## At3g15890 (PTI1-like tyrosine-protein kinase At3g15890), Arabidopsis thaliana

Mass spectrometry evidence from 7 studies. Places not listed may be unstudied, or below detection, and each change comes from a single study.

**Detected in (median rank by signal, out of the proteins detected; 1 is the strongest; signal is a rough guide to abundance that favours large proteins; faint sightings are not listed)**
* cultured cells | #1900 of 3500 (1 study)
* root | #3800 of 7600 (3 studies, 2700 to 5100)
* seed | #5300 of 7800 (1 study)

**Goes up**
* nitrogen starvation vs control with nitrogen [Arabidopsis thaliana Col-0 plants]: 2.2× (n=4)
* nitrogen starvation vs control with nitrogen, in atg5 knockout [Arabidopsis thaliana plants]: 1.7× (n=4)

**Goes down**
* phosphate vs phosphate-starved [Arabidopsis thaliana suspension cell cultures]: 1.8× (n=4)
* phosphate vs phosphite [Arabidopsis thaliana suspension cell cultures]: 1.7× (n=4)

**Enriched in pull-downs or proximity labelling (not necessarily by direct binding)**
* CASP1-TurboID vs plasma membrane TurboID (SYP122) [streptavidin pull-downs from roots of Arabidopsis thaliana seedlings fed biotin]: 5.6× (n=3)